== CHLRE_14g611200v5 (Uncharacterized protein), Chlamydomonas reinhardtii ==

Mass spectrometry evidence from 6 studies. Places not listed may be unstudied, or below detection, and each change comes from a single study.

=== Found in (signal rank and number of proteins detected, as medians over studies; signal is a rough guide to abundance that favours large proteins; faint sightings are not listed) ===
  cultured cells [#1500 of 6200 (4 studies, 1100 to 2700)]

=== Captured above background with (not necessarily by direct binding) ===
  HA-tagged uL5 pull-down (chloramphenicol) vs untagged control pull-down — anti-HA pull-downs from Chlamydomonas reinhardtii cells — 22-fold (n=3)
  HA-tagged uS3 pull-down (chloramphenicol) vs wild-type untagged control pull-down — anti-HA pull-downs from Chlamydomonas reinhardtii cells — quantified only in uS3 chloramphenicol (n=3)
  uL5c-HA pull-down vs untagged control, both after 15 min at 40 °C — anti-HA pull-downs of plastid ribosomes (uL5c-HA) from Chlamydomonas reinhardtii CC-1690 cells vs anti-HA pull-downs from Chlamydomonas reinhardtii CC-1690 cells without HA-tagged protein — 70-fold (n=3)
  uL5c-HA pull-down vs untagged control, both after 180 min at 40 °C — anti-HA pull-downs of plastid ribosomes (uL5c-HA) from Chlamydomonas reinhardtii CC-1690 cells vs anti-HA pull-downs from Chlamydomonas reinhardtii CC-1690 cells without HA-tagged protein — 72-fold (n=3)